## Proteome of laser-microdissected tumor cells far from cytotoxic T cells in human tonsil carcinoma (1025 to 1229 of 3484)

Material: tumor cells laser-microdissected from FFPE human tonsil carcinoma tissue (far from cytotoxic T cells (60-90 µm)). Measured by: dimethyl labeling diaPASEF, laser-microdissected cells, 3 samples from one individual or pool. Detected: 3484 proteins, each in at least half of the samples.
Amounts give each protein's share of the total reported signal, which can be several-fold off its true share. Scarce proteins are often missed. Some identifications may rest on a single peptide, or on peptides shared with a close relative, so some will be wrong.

rank	gene	accession	name	share (%)	found_in
1025	NOMO1	Q15155	BOS complex subunit NOMO1	0.023	3/3
1026	NACA4P	Q9BZK3	Putative nascent polypeptide-associated complex subunit alpha-like protein	0.023	3/3
1027	TMT1A	Q9H8H3	Thiol S-methyltransferase TMT1A	0.023	3/3
1028	PITHD1	Q9GZP4	PITH domain-containing protein 1	0.023	3/3
1029	FKBP2	P26885	Peptidyl-prolyl cis-trans isomerase FKBP2	0.023	3/3
1030	CSTF1	Q05048	Cleavage stimulation factor subunit 1	0.023	3/3
1031	XRN2	Q9H0D6	5'-3' exoribonuclease 2	0.022	3/3
1032	EEF1A1/EEF1A1P5	P68104	Elongation factor 1-alpha 1	0.022	3/3
1033	HRNR	Q86YZ3	Hornerin	0.022	3/3
1034	DST	Q03001	Dystonin	0.022	3/3
1035	PGM1	P36871	Phosphoglucomutase-1	0.022	3/3
1036	SLC25A4	P12235	ADP/ATP translocase 1	0.022	3/3
1037	SART3	Q15020	Spliceosome associated factor 3, U4/U6 recycling protein	0.022	3/3
1038	TUBGCP6	Q96RT7	Gamma-tubulin complex component 6	0.022	2/3
1039	API5	Q9BZZ5	Apoptosis inhibitor 5	0.022	3/3
1040	NQO1	P15559	NAD(P)H dehydrogenase [quinone] 1	0.022	3/3
1041	PREP	P48147	Prolyl endopeptidase	0.022	3/3
1042	CFAP20	Q9Y6A4	Cilia- and flagella-associated protein 20	0.022	3/3
1043	RPS9	P46781	Small ribosomal subunit protein uS4	0.022	3/3
1044	FKBP4	Q02790	Peptidyl-prolyl cis-trans isomerase FKBP4	0.022	3/3
1045	FXR1	P51114	RNA-binding protein FXR1	0.022	3/3
1046	TMOD3	Q9NYL9	Tropomodulin-3	0.022	3/3
1047	MIA2	Q96PC5	Melanoma inhibitory activity protein 2	0.022	3/3
1048	COL7A1	Q02388	Collagen alpha-1(VII) chain	0.022	3/3
1049	SDF4	Q9BRK5	45 kDa calcium-binding protein	0.022	3/3
1050	RAP1B	P61224	Ras-related protein Rap-1b	0.022	3/3
1051	HADHA	P40939	Trifunctional enzyme subunit alpha, mitochondrial	0.022	3/3
1052	GSTM1	P09488	Glutathione S-transferase Mu 1	0.022	3/3
1053	ISOC1	Q96CN7	Isochorismatase domain-containing protein 1	0.022	3/3
1054	TRIM29	Q14134	Tripartite motif-containing protein 29	0.022	3/3
1055	COL6A1	P12109	Collagen alpha-1(VI) chain	0.022	3/3
1056	IQGAP2	Q13576	Ras GTPase-activating-like protein IQGAP2	0.022	3/3
1057	CD63	P08962	CD63 antigen	0.022	2/3
1058	SPTAN1	Q13813	Spectrin alpha chain, non-erythrocytic 1	0.022	3/3
1059	CHCHD3	Q9NX63	MICOS complex subunit MIC19	0.022	3/3
1060	RPS13	P62277	Small ribosomal subunit protein uS15	0.022	3/3
1061	FNTA	P49354	Protein farnesyltransferase/geranylgeranyltransferase type-1 subunit alpha	0.022	3/3
1062	HSPBP1	Q9NZL4	Hsp70-binding protein 1	0.022	3/3
1063	CSTF3	Q12996	Cleavage stimulation factor subunit 3	0.022	3/3
1064	RTF2	Q9BY42	Replication termination factor 2	0.022	2/3
1065	ETV6	P41212	Transcription factor ETV6	0.022	3/3
1066	A2M	P01023	Alpha-2-macroglobulin	0.022	3/3
1067	CSE1L	P55060	Exportin-2	0.022	3/3
1068	CTTN	Q14247	Src substrate cortactin	0.022	3/3
1069	RAB4A	P20338	Ras-related protein Rab-4A	0.022	3/3
1070	DDAH1	O94760	N(G),N(G)-dimethylarginine dimethylaminohydrolase 1	0.022	3/3
1071	EPRS1	P07814	Bifunctional glutamate/proline--tRNA ligase	0.022	3/3
1072	GTF2I	P78347	General transcription factor II-I	0.022	3/3
1073	IMPDH2	P12268	Inosine-5'-monophosphate dehydrogenase 2	0.022	3/3
1074	MAP4	P27816	Microtubule-associated protein 4	0.022	3/3
1075	FAM177A1	Q8N128	Protein FAM177A1	0.022	3/3
1076	CD9	P21926	CD9 antigen	0.022	3/3
1077	PLIN3	O60664	Perilipin-3	0.022	3/3
1078	RPS3A	P61247	Small ribosomal subunit protein eS1	0.022	3/3
1079	PNP	P00491	Purine nucleoside phosphorylase	0.022	3/3
1080	CAMK1D	Q8IU85	Calcium/calmodulin-dependent protein kinase type 1D	0.022	3/3
1081	EIF2S2	P20042	Eukaryotic translation initiation factor 2 subunit 2	0.022	3/3
1082	PPP1R13L	Q8WUF5	RelA-associated inhibitor	0.022	3/3
1083	ARPC5	O15511	Actin-related protein 2/3 complex subunit 5	0.021	3/3
1084	FKBP8	Q14318	Peptidyl-prolyl cis-trans isomerase FKBP8	0.021	3/3
1085	LAMC1	P11047	Laminin subunit gamma-1	0.021	3/3
1086	MLEC	Q14165	Malectin	0.021	2/3
1087	SNRPD2	P62316	Small nuclear ribonucleoprotein Sm D2	0.021	3/3
1088	IK	Q13123	Protein Red	0.021	3/3
1089	PDXDC1	Q6P996	Pyridoxal-dependent decarboxylase domain-containing protein 1	0.021	3/3
1090	TUBB6	Q9BUF5	Tubulin beta-6 chain	0.021	3/3
1091	NUP93	Q8N1F7	Nuclear pore complex protein Nup93	0.021	3/3
1092	RPN1	P04843	Dolichyl-diphosphooligosaccharide--protein glycosyltransferase subunit 1	0.021	3/3
1093	HLA-DRA	P01903	HLA class II histocompatibility antigen, DR alpha chain	0.021	3/3
1094	AZGP1	P25311	Zinc-alpha-2-glycoprotein	0.021	3/3
1095	S100A8	P05109	Protein S100-A8	0.021	3/3
1096	ACAD9	Q9H845	Complex I assembly factor ACAD9, mitochondrial	0.021	3/3
1097	FBN1	P35555	Fibrillin-1	0.021	3/3
1098	CHD4	Q14839	Chromodomain-helicase-DNA-binding protein 4	0.021	3/3
1099	TNKS1BP1	Q9C0C2	182 kDa tankyrase-1-binding protein	0.021	3/3
1100	ARF6	P62330	ADP-ribosylation factor 6	0.021	3/3
1101	VAT1	Q99536	Synaptic vesicle membrane protein VAT-1 homolog	0.021	3/3
1102	MMP12	P39900	Macrophage metalloelastase	0.021	3/3
1103	GABPA	Q06546	GA-binding protein alpha chain	0.021	3/3
1104	FAM120A	Q9NZB2	Constitutive coactivator of PPAR-gamma-like protein 1	0.021	3/3
1105	AHNAK2	Q8IVF2	Protein AHNAK2	0.021	3/3
1106	SEC23A	Q15436	Protein transport protein Sec23A	0.021	3/3
1107	CREB1	P16220	Cyclic AMP-responsive element-binding protein 1	0.021	3/3
1108	CD2AP	Q9Y5K6	CD2-associated protein	0.021	3/3
1109	PPAT	Q06203	Amidophosphoribosyltransferase	0.021	3/3
1110	GPX2	P18283	Glutathione peroxidase 2	0.021	3/3
1111	PDK1	Q15118	[Pyruvate dehydrogenase (acetyl-transferring)] kinase isozyme 1, mitochondrial	0.021	3/3
1112	VIM	P08670	Vimentin	0.021	3/3
1113	IARS1	P41252	Isoleucine--tRNA ligase, cytoplasmic	0.021	3/3
1114	DERA	Q9Y315	Deoxyribose-phosphate aldolase	0.021	3/3
1115	PSMD13	Q9UNM6	26S proteasome non-ATPase regulatory subunit 13	0.021	3/3
1116	PSMB6	P28072	Proteasome subunit beta type-6	0.021	3/3
1117	PSMD11	O00231	26S proteasome non-ATPase regulatory subunit 11	0.021	3/3
1118	DDB2	Q92466	DNA damage-binding protein 2	0.021	3/3
1119	EIF4G2	P78344	Eukaryotic translation initiation factor 4 gamma 2	0.021	3/3
1120	FUT8	Q9BYC5	Alpha-(1,6)-fucosyltransferase	0.021	3/3
1121	PAICS	P22234	Bifunctional phosphoribosylaminoimidazole carboxylase/phosphoribosylaminoimidazole succinocarboxamide synthetase	0.021	3/3
1122	UBA7	P41226	Ubiquitin-like modifier-activating enzyme 7	0.021	3/3
1123	DDX21	Q9NR30	Nucleolar RNA helicase 2	0.021	3/3
1124	POSTN	Q15063	Periostin	0.021	3/3
1125	RAB25	P57735	Ras-related protein Rab-25	0.021	3/3
1126	NAP1L1	P55209	Nucleosome assembly protein 1-like 1	0.021	3/3
1127	THOC2	Q8NI27	THO complex subunit 2	0.021	3/3
1128	RECQL	P46063	ATP-dependent DNA helicase Q1	0.021	3/3
1129	RAB11FIP1	Q6WKZ4	Rab11 family-interacting protein 1	0.021	3/3
1130	SERPINH1	P50454	Serpin H1	0.021	3/3
1131	GNAI3	P08754	Guanine nucleotide-binding protein G(i) subunit alpha-3	0.021	3/3
1132	ANP32A	P39687	Acidic leucine-rich nuclear phosphoprotein 32 family member A	0.021	3/3
1133	PSMB7	Q99436	Proteasome subunit beta type-7	0.021	3/3
1134	DARS1	P14868	Aspartate--tRNA ligase, cytoplasmic	0.021	3/3
1135	NDUFV2	P19404	NADH dehydrogenase [ubiquinone] flavoprotein 2, mitochondrial	0.02	3/3
1136	ALDH6A1	Q02252	Methylmalonate-semialdehyde/malonate-semialdehyde dehydrogenase [acylating], mitochondrial	0.02	3/3
1137	COPB1	P53618	Coatomer subunit beta	0.02	3/3
1138	PRRC1	Q96M27	Protein PRRC1	0.02	3/3
1139	RPS6KA1	Q15418	Ribosomal protein S6 kinase alpha-1	0.02	3/3
1140	COPB2	P35606	Coatomer subunit beta'	0.02	3/3
1141	RAB3GAP1	Q15042	Rab3 GTPase-activating protein catalytic subunit	0.02	3/3
1142	PAFAH1B3	Q15102	Platelet-activating factor acetylhydrolase IB subunit alpha1	0.02	3/3
1143	DPP7	Q9UHL4	Dipeptidyl peptidase 2	0.02	3/3
1144	TBL3	Q12788	Transducin beta-like protein 3	0.02	3/3
1145	CTNNB1	P35222	Catenin beta-1	0.02	3/3
1146	STOML2	Q9UJZ1	Stomatin-like protein 2, mitochondrial	0.02	3/3
1147	OGT	O15294	UDP-N-acetylglucosamine--peptide N-acetylglucosaminyltransferase 110 kDa subunit	0.02	3/3
1148	MSI2	Q96DH6	RNA-binding protein Musashi homolog 2	0.02	3/3
1149	ALG5	Q9Y673	Dolichyl-phosphate beta-glucosyltransferase	0.02	3/3
1150	FEN1	P39748	Flap endonuclease 1	0.02	3/3
1151	ADAR	P55265	Double-stranded RNA-specific adenosine deaminase	0.02	3/3
1152	CAST	P20810	Calpastatin	0.02	3/3
1153	ABCC1	P33527	Multidrug resistance-associated protein 1	0.02	3/3
1154	KDM1A	O60341	Lysine-specific histone demethylase 1A	0.02	3/3
1155	CAPG	P40121	Macrophage-capping protein	0.02	3/3
1156	GBP4	Q96PP9	Guanylate-binding protein 4	0.02	3/3
1157	CBL	P22681	E3 ubiquitin-protein ligase CBL	0.02	3/3
1158	SEC23IP	Q9Y6Y8	SEC23-interacting protein	0.02	3/3
1159	CAD	P27708	Multifunctional protein CAD	0.02	3/3
1160	MTA2	O94776	Metastasis-associated protein MTA2	0.02	3/3
1161	EIF3K	Q9UBQ5	Eukaryotic translation initiation factor 3 subunit K	0.02	3/3
1162	NOP58	Q9Y2X3	Nucleolar protein 58	0.02	3/3
1163	YARS1	P54577	Tyrosine--tRNA ligase, cytoplasmic	0.02	3/3
1164	ARPC3	O15145	Actin-related protein 2/3 complex subunit 3	0.02	3/3
1165	VCPIP1	Q96JH7	Deubiquitinating protein VCPIP1	0.02	3/3
1166	ZRANB2	O95218	Zinc finger Ran-binding domain-containing protein 2	0.02	3/3
1167	HPX	P02790	Hemopexin	0.02	3/3
1168	GSTO1	P78417	Glutathione S-transferase omega-1	0.02	3/3
1169	SLC3A2	P08195	Amino acid transporter heavy chain SLC3A2	0.02	3/3
1170	HSPA4L	O95757	Heat shock 70 kDa protein 4L	0.02	3/3
1171	NUP160	Q12769	Nuclear pore complex protein Nup160	0.02	3/3
1172	SRP72	O76094	Signal recognition particle subunit SRP72	0.02	3/3
1173	RAC1	P63000	Ras-related C3 botulinum toxin substrate 1	0.02	3/3
1174	ILVBL	A1L0T0	2-hydroxyacyl-CoA lyase 2	0.02	3/3
1175	SEPTIN11	Q9NVA2	Septin-11	0.02	3/3
1176	KPNA3	O00505	Importin subunit alpha-4	0.02	3/3
1177	UBE2L6	O14933	Ubiquitin/ISG15-conjugating enzyme E2 L6	0.02	3/3
1178	NDUFB4	O95168	NADH dehydrogenase [ubiquinone] 1 beta subcomplex subunit 4	0.02	3/3
1179	LY6D	Q14210	Lymphocyte antigen 6D	0.02	3/3
1180	IGHV3-49	A0A0A0MS15	Immunoglobulin heavy variable 3-49	0.02	2/3
1181	C4A	P0C0L4	Complement C4-A	0.02	3/3
1182	SNU13	P55769	NHP2-like protein 1	0.02	3/3
1183	ESYT1	Q9BSJ8	Extended synaptotagmin-1	0.02	3/3
1184	TRIP10	Q15642	Cdc42-interacting protein 4	0.02	3/3
1185	ATXN10	Q9UBB4	Ataxin-10	0.02	3/3
1186	SUPT16H	Q9Y5B9	FACT complex subunit SPT16	0.02	3/3
1187	SRM	P19623	Spermidine synthase	0.019	3/3
1188	PLBD2	Q8NHP8	Putative phospholipase B-like 2	0.019	3/3
1189	TCIRG1	Q13488	V-type proton ATPase 116 kDa subunit a 3	0.019	3/3
1190	ALDH9A1	P49189	4-trimethylaminobutyraldehyde dehydrogenase	0.019	3/3
1191	PFDN2	Q9UHV9	Prefoldin subunit 2	0.019	3/3
1192	HPRT1	P00492	Hypoxanthine-guanine phosphoribosyltransferase	0.019	3/3
1193	LRRC47	Q8N1G4	Leucine-rich repeat-containing protein 47	0.019	3/3
1194	EIF5	P55010	Eukaryotic translation initiation factor 5	0.019	3/3
1195	CSTA	P01040	Cystatin-A	0.019	3/3
1196	PCLAF	Q15004	PCNA-associated factor	0.019	3/3
1197	MTFP1	Q9UDX5	Mitochondrial fission process protein 1	0.019	3/3
1198	STXBP3	O00186	Syntaxin-binding protein 3	0.019	3/3
1199	QARS1	P47897	Glutamine--tRNA ligase	0.019	3/3
1200	IGHV2-5	P01817	Immunoglobulin heavy variable 2-5	0.019	3/3
1201	PARP4	Q9UKK3	Protein mono-ADP-ribosyltransferase PARP4	0.019	3/3
1202	DDX5	P17844	Probable ATP-dependent RNA helicase DDX5	0.019	3/3
1203	DIAPH1	O60610	Protein diaphanous homolog 1	0.019	3/3
1204	BRD4	O60885	Bromodomain-containing protein 4	0.019	3/3
1205	PLOD1	Q02809	Procollagen-lysine,2-oxoglutarate 5-dioxygenase 1	0.019	3/3
1206	SLC25A6	P12236	ADP/ATP translocase 3	0.019	3/3
1207	RAB21	Q9UL25	Ras-related protein Rab-21	0.019	2/3
1208	RPL21	P46778	Large ribosomal subunit protein eL21	0.019	3/3
1209	EIF2AK2	P19525	Interferon-induced, double-stranded RNA-activated protein kinase	0.019	3/3
1210	IGLL5	B9A064	Immunoglobulin lambda-like polypeptide 5	0.019	3/3
1211	EML4	Q9HC35	Echinoderm microtubule-associated protein-like 4	0.019	3/3
1212	PEA15	Q15121	Astrocytic phosphoprotein PEA-15	0.019	3/3
1213	PDXK	O00764	Pyridoxal kinase	0.019	3/3
1214	ZW10	O43264	Centromere/kinetochore protein zw10 homolog	0.019	3/3
1215	VARS1	P26640	Valine--tRNA ligase	0.019	3/3
1216	SLC30A9	Q6PML9	Proton-coupled zinc antiporter SLC30A9, mitochondrial	0.019	2/3
1217	OAS3	Q9Y6K5	2'-5'-oligoadenylate synthase 3	0.019	3/3
1218	CLDN1	O95832	Claudin-1	0.019	3/3
1219	KNG1	P01042	Kininogen-1	0.019	3/3
1220	TOLLIP	Q9H0E2	Toll-interacting protein	0.019	3/3
1221	GAR1	Q9NY12	H/ACA ribonucleoprotein complex subunit 1	0.019	3/3
1222	TECR	Q9NZ01	Very-long-chain enoyl-CoA reductase	0.019	3/3
1223	RPL34	P49207	Large ribosomal subunit protein eL34	0.019	3/3
1224	CYFIP1	Q7L576	Cytoplasmic FMR1-interacting protein 1	0.019	3/3
1225	HMGB3	O15347	High mobility group protein B3	0.019	3/3
1226	MORF4L1	Q9UBU8	Mortality factor 4-like protein 1	0.019	3/3
1227	MRTO4	Q9UKD2	mRNA turnover protein 4 homolog	0.019	3/3
1228	SDHB	P21912	Succinate dehydrogenase [ubiquinone] iron-sulfur subunit, mitochondrial	0.019	3/3
1229	RAD23B	P54727	UV excision repair protein RAD23 homolog B	0.019	3/3